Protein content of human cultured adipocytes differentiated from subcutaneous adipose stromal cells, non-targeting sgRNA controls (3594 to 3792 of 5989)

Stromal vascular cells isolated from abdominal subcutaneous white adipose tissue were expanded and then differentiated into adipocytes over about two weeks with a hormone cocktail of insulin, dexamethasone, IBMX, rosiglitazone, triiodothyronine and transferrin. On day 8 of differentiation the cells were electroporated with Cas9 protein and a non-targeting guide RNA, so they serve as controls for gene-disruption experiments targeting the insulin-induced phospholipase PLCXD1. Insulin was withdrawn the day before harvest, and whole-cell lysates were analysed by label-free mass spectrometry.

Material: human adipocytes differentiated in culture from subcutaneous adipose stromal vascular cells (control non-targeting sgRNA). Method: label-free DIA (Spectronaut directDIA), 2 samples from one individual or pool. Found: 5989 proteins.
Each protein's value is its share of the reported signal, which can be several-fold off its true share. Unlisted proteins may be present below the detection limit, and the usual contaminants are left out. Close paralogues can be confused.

rank	symbol	accession	description	amount (ppm)	detected in
3594	COPS7A	Q9UBW8	COP9 signalosome complex subunit 7a	25	2/2
3595	CPNE8	Q86YQ8	Copine-8	25	2/2
3596	STK4	F5H5B4	Isoform of Q13043, Non-specific serine/threonine protein kinase	25	2/2
3597	RAB35	Q15286	Ras-related protein Rab-35	25	2/2
3598	USP47	Q96K76	Ubiquitin carboxyl-terminal hydrolase 47	25	2/2
3599	STX6	O43752	Syntaxin-6	25	2/2
3600	MRPL42	Q9Y6G3	Large ribosomal subunit protein mL42	25	2/2
3601	TEX261	Q6UWH6	Protein TEX261	25	2/2
3602	H3C15	Q71DI3	Histone H3.2	25	2/2
3603	VIPAS39	Q9H9C1	Spermatogenesis-defective protein 39 homolog	25	2/2
3604	GAMT	Q14353	Guanidinoacetate N-methyltransferase	25	2/2
3605	KANK1	Q14678	KN motif and ankyrin repeat domain-containing protein 1	25	2/2
3606	ACP6	Q9NPH0	Lysophosphatidic acid phosphatase type 6	25	2/2
3607	TRIP11	Q15643	Thyroid receptor-interacting protein 11	25	2/2
3608	CAMK1D	Q8IU85	Calcium/calmodulin-dependent protein kinase type 1D	25	2/2
3609	RNPS1	Q15287	RNA-binding protein with serine-rich domain 1	25	2/2
3610	UBR3	Q6ZT12	E3 ubiquitin-protein ligase UBR3	25	2/2
3611	SLC2A6	Q9UGQ3	Solute carrier family 2, facilitated glucose transporter member 6	25	2/2
3612	CHM	P24386	Rab proteins geranylgeranyltransferase component A 1	25	2/2
3613	JPT1	Q9UK76	Jupiter microtubule associated homolog 1	25	2/2
3614	TRHDE	Q9UKU6	Thyrotropin-releasing hormone-degrading ectoenzyme	25	2/2
3615	GCLC	P48506	Glutamate--cysteine ligase catalytic subunit	25	2/2
3616	NDUFB6	O95139	NADH dehydrogenase [ubiquinone] 1 beta subcomplex subunit 6	25	2/2
3617	TBCC	Q15814	Tubulin-specific chaperone C	25	2/2
3618	FLNB	O75369	Filamin-B	25	2/2
3619	IFT46	A0A5F9ZH13	Isoform of Q9NQC8, Intraflagellar transport protein 46 homolog	25	2/2
3620	DDRGK1	Q96HY6	DDRGK domain-containing protein 1	25	2/2
3621	FAT1	Q14517	Protocadherin Fat 1	25	2/2
3622	ZFYVE21	Q9BQ24	Zinc finger FYVE domain-containing protein 21	25	2/2
3623	TRIM3	O75382	Tripartite motif-containing protein 3	25	2/2
3624	SCYL2	Q6P3W7	SCY1-like protein 2	25	2/2
3625	MRPL40	Q9NQ50	Large ribosomal subunit protein mL40	25	2/2
3626	ERBIN	Q96RT1	Erbin	25	2/2
3627	EXT2	Q93063	Exostosin-2	25	2/2
3628	BZW2	Q9Y6E2	eIF5-mimic protein 1	25	2/2
3629	DDB2	Q92466	DNA damage-binding protein 2	25	2/2
3630	CELF2	O95319	CUGBP Elav-like family member 2	25	2/2
3631	CEP128	Q6ZU80	Centrosomal protein of 128 kDa	25	1/2
3632	SLC25A42	Q86VD7	Mitochondrial coenzyme A transporter SLC25A42	25	2/2
3633	PYM1	Q9BRP8	Partner of Y14 and mago	25	2/2
3634	SLC38A10	Q9HBR0	Solute carrier family 38 member 10	25	2/2
3635	TFB1M	Q8WVM0	Dimethyladenosine transferase 1, mitochondrial	25	2/2
3636	WDFY1	Q8IWB7	WD repeat and FYVE domain-containing protein 1	25	2/2
3637	PRUNE1	Q86TP1	Exopolyphosphatase PRUNE1	25	2/2
3638	RBMS1	P29558	RNA-binding motif, single-stranded-interacting protein 1	25	2/2
3639	MRPL27	Q9P0M9	Large ribosomal subunit protein bL27m	25	2/2
3640	RILP	Q96NA2	Rab-interacting lysosomal protein	25	2/2
3641	CRELD1	Q96HD1	Protein disulfide isomerase CRELD1	25	2/2
3642	IFT140	Q96RY7	Intraflagellar transport protein 140 homolog	25	2/2
3643	TIMM9	Q9Y5J7	Mitochondrial import inner membrane translocase subunit Tim9	25	2/2
3644	STX3	Q13277	Syntaxin-3	25	2/2
3645	SFXN5	Q8TD22	Sideroflexin-5	25	2/2
3646	BOD1	Q96IK1	Biorientation of chromosomes in cell division protein 1	25	2/2
3647	WWTR1	Q9GZV5	WW domain-containing transcription regulator protein 1	25	2/2
3648	PCDHGB7/PCDHGB6/PCDHGB2	Q9Y5F8	Protocadherin gamma-B7	25	2/2
3649	RRS1	Q15050	Ribosome biogenesis regulatory protein homolog	25	2/2
3650	NADSYN1	Q6IA69	Glutamine-dependent NAD(+) synthetase	25	2/2
3651	ACBD6	Q9BR61	Acyl-CoA-binding domain-containing protein 6	25	2/2
3652	CMC2	Q9NRP2	COX assembly mitochondrial protein 2 homolog	24	2/2
3653	CTPS1	P17812	CTP synthase 1	24	2/2
3654	TTPAL	Q9BTX7	Alpha-tocopherol transfer protein-like	24	2/2
3655	IP6K1	Q92551	Inositol hexakisphosphate kinase 1	24	2/2
3656	PQBP1	O60828	Polyglutamine-binding protein 1	24	2/2
3657	MTMR10	Q9NXD2	Myotubularin-related protein 10	24	2/2
3658	SPECC1L	Q69YQ0	Cytospin-A	24	2/2
3659	FNDC3A	Q9Y2H6	Fibronectin type-III domain-containing protein 3A	24	2/2
3660	PRPF3	O43395	U4/U6 small nuclear ribonucleoprotein Prp3	24	2/2
3661	TPCN1	Q9ULQ1	Two pore channel protein 1	24	2/2
3662	NAA35	Q5VZE5	N-alpha-acetyltransferase 35, NatC auxiliary subunit	24	2/2
3663	ELP3	Q9H9T3	Elongator complex protein 3	24	2/2
3664	PRKCI	P41743	Protein kinase C iota type	24	2/2
3665	PATL1	Q86TB9	Protein PAT1 homolog 1	24	2/2
3666	CTNNAL1	Q9UBT7	Alpha-catulin	24	2/2
3667	RPS6KA3	P51812	Ribosomal protein S6 kinase alpha-3	24	2/2
3668	SLC35A1	P78382	CMP-sialic acid transporter	24	2/2
3669	ATRN	O75882	Attractin	24	2/2
3670	GPR89A/GPR89B	B7ZAQ6	Golgi pH regulator A	24	2/2
3671	SLC7A6	Q92536	Y+L amino acid transporter 2	24	2/2
3672	KTI12	Q96EK9	Protein KTI12 homolog	24	2/2
3673	PTRH2	Q9Y3E5	Peptidyl-tRNA hydrolase 2, mitochondrial	24	2/2
3674	CHMP2B	Q9UQN3	Charged multivesicular body protein 2b	24	2/2
3675	PUS1	Q9Y606	Pseudouridylate synthase 1 homolog	24	2/2
3676	MED10	Q9BTT4	Mediator of RNA polymerase II transcription subunit 10	24	2/2
3677	CAMKK2	Q96RR4	Calcium/calmodulin-dependent protein kinase kinase 2	24	2/2
3678	SMPD4	Q9NXE4	Sphingomyelin phosphodiesterase 4	24	2/2
3679	RPRD1A	Q96P16	Regulation of nuclear pre-mRNA domain-containing protein 1A	24	2/2
3680	ALG6	Q9Y672	Dolichyl pyrophosphate Man9GlcNAc2 alpha-1,3-glucosyltransferase	24	2/2
3681	POLG	P54098	DNA polymerase subunit gamma-1	24	2/2
3682	COG8	Q96MW5	Conserved oligomeric Golgi complex subunit 8	24	2/2
3683	UBA2	Q9UBT2	SUMO-activating enzyme subunit 2	24	2/2
3684	STK39	Q9UEW8	STE20/SPS1-related proline-alanine-rich protein kinase	24	2/2
3685	HLCS	P50747	Biotin--protein ligase	24	2/2
3686	SESTD1	Q86VW0	SEC14 domain and spectrin repeat-containing protein 1	24	2/2
3687	ZNF638	Q14966	Zinc finger protein 638	24	2/2
3688	UBR1	Q8IWV7	E3 ubiquitin-protein ligase UBR1	24	2/2
3689	CDH11	P55287	Cadherin-11	24	2/2
3690	SYMPK	Q92797	Symplekin	24	2/2
3691	ATP7A	Q04656	Copper-transporting ATPase 1	24	2/2
3692	SEMA3D	O95025	Semaphorin-3D	24	2/2
3693	PAM	P19021	Peptidyl-glycine alpha-amidating monooxygenase	24	2/2
3694	SYNE1	Q8NF91	Nesprin-1	24	2/2
3695	ASCC2	Q9H1I8	Activating signal cointegrator 1 complex subunit 2	24	2/2
3696	OGFRL1	Q5TC84	Opioid growth factor receptor-like protein 1	24	2/2
3697	ERI1	Q8IV48	3'-5' exoribonuclease 1	24	2/2
3698	PHYH	O14832	Phytanoyl-CoA dioxygenase, peroxisomal	24	2/2
3699	EPS15	P42566	Epidermal growth factor receptor substrate 15	24	2/2
3700	MTDH	Q86UE4	Protein LYRIC	24	2/2
3701	SPATA18	Q8TC71	Mitochondria-eating protein	24	2/2
3702	ADO	Q96SZ5	2-aminoethanethiol dioxygenase	24	2/2
3703	ATP1B1	P05026	Sodium/potassium-transporting ATPase subunit beta-1	24	2/2
3704	MICALL1	Q8N3F8	MICAL-like protein 1	24	2/2
3705	SEMA3A	Q14563	Semaphorin-3A	24	2/2
3706	TBL2	Q9Y4P3	Transducin beta-like protein 2	24	2/2
3707	PDK1	Q15118	[Pyruvate dehydrogenase (acetyl-transferring)] kinase isozyme 1, mitochondrial	24	2/2
3708	FCHO2	Q0JRZ9	F-BAR domain only protein 2	24	2/2
3709	MRTO4	Q9UKD2	mRNA turnover protein 4 homolog	24	2/2
3710	CPS1	P31327	Carbamoyl-phosphate synthase [ammonia], mitochondrial	24	2/2
3711	ABAT	H3BRN4	Isoform of P80404, (S)-3-amino-2-methylpropionate transaminase	24	2/2
3712	PKD2	Q13563	Polycystin-2	24	2/2
3713	ENTPD5	O75356	Nucleoside diphosphate phosphatase ENTPD5	24	2/2
3714	DIP2A	Q14689	Disco-interacting protein 2 homolog A	24	2/2
3715	ABHD11	Q8NFV4	sn-1-specific diacylglycerol lipase ABHD11	24	2/2
3716	ITPRID2	P28290	Protein ITPRID2	24	2/2
3717	BOK	Q9UMX3	Bcl-2-related ovarian killer protein	24	2/2
3718	POP4	O95707	Ribonuclease P protein subunit p29	24	2/2
3719	UCK2	Q9BZX2	Uridine-cytidine kinase 2	24	2/2
3720	IRF2BPL	Q9H1B7	Probable E3 ubiquitin-protein ligase IRF2BPL	24	2/2
3721	CNOT1	A5YKK6	CCR4-NOT transcription complex subunit 1	24	2/2
3722	KDELR1	P24390	ER lumen protein-retaining receptor 1	24	2/2
3723	CKAP5	Q14008	Cytoskeleton-associated protein 5	24	2/2
3724	NECAP1	Q8NC96	Adaptin ear-binding coat-associated protein 1	24	2/2
3725	DPYSL4	O14531	Dihydropyrimidinase-related protein 4	23	2/2
3726	TAPBPL	Q9BX59	Tapasin-related protein	23	2/2
3727	URM1	Q9BTM9	Ubiquitin-related modifier 1	23	2/2
3728	KRT18	P05783	Keratin, type I cytoskeletal 18	23	2/2
3729	CCDC88A	Q3V6T2	Girdin	23	2/2
3730	ARHGEF10L	Q9HCE6	Rho guanine nucleotide exchange factor 10-like protein	23	2/2
3731	MTMR2	Q13614	Phosphatidylinositol-3,5-bisphosphate 3-phosphatase MTMR2	23	2/2
3732	RHOG	P84095	Rho-related GTP-binding protein RhoG	23	2/2
3733	HSPA2	P54652	Heat shock-related 70 kDa protein 2	23	2/2
3734	WDR11	Q9BZH6	WD repeat-containing protein 11	23	2/2
3735	BIRC6	Q9NR09	Dual E2 ubiquitin-conjugating enzyme/E3 ubiquitin-protein ligase BIRC6	23	2/2
3736	THOC1	Q96FV9	THO complex subunit 1	23	2/2
3737	PURB	Q96QR8	Transcriptional regulator protein Pur-beta	23	2/2
3738	PHRF1	Q9P1Y6	PHD and RING finger domain-containing protein 1	23	2/2
3739	MGMT	P16455	Methylated-DNA--protein-cysteine methyltransferase	23	2/2
3740	PIK3R2	O00459	Phosphatidylinositol 3-kinase regulatory subunit beta	23	2/2
3741	C1R	P00736	Complement C1r subcomponent	23	2/2
3742	ANXA3	P12429	Annexin A3	23	2/2
3743	PAF1	Q8N7H5	RNA polymerase II-associated factor 1 homolog	23	2/2
3744	RDH13	Q8NBN7	Retinol dehydrogenase 13	23	2/2
3745	TBC1D5	Q92609	TBC1 domain family member 5	23	2/2
3746	PLXND1	Q9Y4D7	Plexin-D1	23	2/2
3747	TCP11L1	Q9NUJ3	T-complex protein 11-like protein 1	23	2/2
3748	POLR2I	P36954	DNA-directed RNA polymerase II subunit RPB9	23	2/2
3749	PIP4P1	Q86T03	Type 1 phosphatidylinositol 4,5-bisphosphate 4-phosphatase	23	2/2
3750	CA2	P00918	Carbonic anhydrase 2	23	2/2
3751	UBE4B	O95155	Ubiquitin conjugation factor E4 B	23	2/2
3752	HEATR1	Q9H583	HEAT repeat-containing protein 1	23	2/2
3753	WDR7	Q9Y4E6	WD repeat-containing protein 7	23	2/2
3754	B4GALT1	P15291	Beta-1,4-galactosyltransferase 1	23	2/2
3755	LDHD	Q86WU2	Probable D-lactate dehydrogenase, mitochondrial	23	2/2
3756	RIGI	O95786	Antiviral innate immune response receptor RIG-I	23	2/2
3757	EPM2AIP1	Q7L775	EPM2A-interacting protein 1	23	2/2
3758	APOBEC3F	Q8IUX4	DNA dC->dU-editing enzyme APOBEC-3F	23	2/2
3759	PLXNA4	Q9HCM2	Plexin-A4	23	2/2
3760	RBM12	Q9NTZ6	RNA-binding protein 12	23	2/2
3761	OGA	O60502	Protein O-GlcNAcase	23	2/2
3762	PPIG	Q13427	Peptidyl-prolyl cis-trans isomerase G	23	2/2
3763	SRC	P12931	Proto-oncogene tyrosine-protein kinase Src	23	2/2
3764	PRKCD	Q05655	Protein kinase C delta type	23	2/2
3765	TRAPPC5	Q8IUR0	Trafficking protein particle complex subunit 5	23	2/2
3766	PBDC1	Q9BVG4	Protein PBDC1	23	2/2
3767	CA3	P07451	Carbonic anhydrase 3	23	2/2
3768	UNG	P13051	Uracil-DNA glycosylase	23	2/2
3769	DRAM2	Q6UX65	DNA damage-regulated autophagy modulator protein 2	23	2/2
3770	GTPBP4	Q9BZE4	GTP-binding protein 4	23	2/2
3771	NEDD4	P46934	E3 ubiquitin-protein ligase NEDD4	23	2/2
3772	NAA50	Q9GZZ1	N-alpha-acetyltransferase 50	23	2/2
3773	SLC25A35	Q3KQZ1	Solute carrier family 25 member 35	23	2/2
3774	PFDN5	Q99471	Prefoldin subunit 5	23	2/2
3775	TMEM59	Q9BXS4	Transmembrane protein 59	23	2/2
3776	SYAP1	Q96A49	Synapse-associated protein 1	23	2/2
3777	AFDN	P55196	Afadin	23	2/2
3778	CBX8	Q9HC52	Chromobox protein homolog 8	23	2/2
3779	ALDH5A1	P51649	Succinate-semialdehyde dehydrogenase, mitochondrial	23	2/2
3780	MAN2A1	Q16706	Alpha-mannosidase 2	23	2/2
3781	PPP6R1	Q9UPN7	Serine/threonine-protein phosphatase 6 regulatory subunit 1	23	2/2
3782	PRKCA	P17252	Protein kinase C alpha type	23	2/2
3783	RSU1	Q15404	Ras suppressor protein 1	23	2/2
3784	PEX26	Q7Z412	Peroxisome assembly protein 26	23	2/2
3785	HOMER3	Q9NSC5	Homer protein homolog 3	23	2/2
3786	MAIP1	Q8WWC4	m-AAA protease-interacting protein 1, mitochondrial	23	2/2
3787	ADNP	Q9H2P0	Activity-dependent neuroprotector homeobox protein	23	2/2
3788	PLSCR1	O15162	Phospholipid scramblase 1	23	2/2
3789	GNE	Q9Y223	Bifunctional UDP-N-acetylglucosamine 2-epimerase/N-acetylmannosamine kinase	23	2/2
3790	SORBS3	O60504	Vinexin	23	2/2
3791	SLC2A13	Q96QE2	Proton myo-inositol cotransporter	23	2/2
3792	EP300	Q09472	Histone acetyltransferase p300	23	2/2